MINPP1 Multiple inositol polyphosphate phosphatase 1, Equus caballus

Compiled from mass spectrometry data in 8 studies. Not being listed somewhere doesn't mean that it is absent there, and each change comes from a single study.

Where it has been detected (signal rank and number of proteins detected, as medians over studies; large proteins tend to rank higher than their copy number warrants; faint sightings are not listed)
seminal plasma; rank 150 of 550 (1 study)
blood plasma; rank 92 of 130 (1 study)
uterine fluid; rank 230 of 360 (1 study)
synovial fluid; rank 330 of 670 (1 study)
superficial digital flexor tendon; rank 1900 of 4600 (1 study)
deep digital flexor tendon; rank 1900 of 3900 (1 study)
common digital extensor tendon; rank 1900 of 3800 (1 study)
right atrium; rank 2200 of 3900 (2 studies, 1800 to 2600)
left atrium; rank 2200 of 3800 (2 studies, 1900 to 2500)
right ventricle; rank 2500 of 4600 (1 study)
left ventricle; rank 2700 of 4500 (1 study)

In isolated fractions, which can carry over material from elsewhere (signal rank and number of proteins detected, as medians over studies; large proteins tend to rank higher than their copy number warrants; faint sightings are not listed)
blood plasma, depleted of abundant proteins; rank 100 of 930 (1 study)